**Sus scrofa Paired amphipathic helix protein Sin3a (SIN3A)**

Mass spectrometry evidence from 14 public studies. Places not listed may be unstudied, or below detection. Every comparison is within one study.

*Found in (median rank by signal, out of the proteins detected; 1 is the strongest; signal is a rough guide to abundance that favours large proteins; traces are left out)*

peripheral blood mononuclear cells [#530 of 2800 (1 study)]
oocytes [#780 of 1700 (1 study)]
granulosa cells [#1300 of 3700 (2 studies, 810 to 1700)]
pancreatic ductal organoids [#2800 of 8300 (1 study)]
proximal colon [#2300 of 3500 (1 study)]
lung lower lobe [#2200 of 3200 (1 study)]
lung [#2800 of 4600 (1 study)]
left atrium [#3000 of 5200 (1 study)]
pancreas [#3400 of 6500 (2 studies, 3100 to 3700)]
right atrium [#3100 of 5200 (1 study)]
left ventricle [#3100 of 5000 (1 study)]
endometrium [#3200 of 5100 (1 study)]
right ventricle [#3200 of 5000 (1 study)]
lung [#3500 of 6100 (1 study)]
pituitary gland [#3700 of 6400 (1 study)]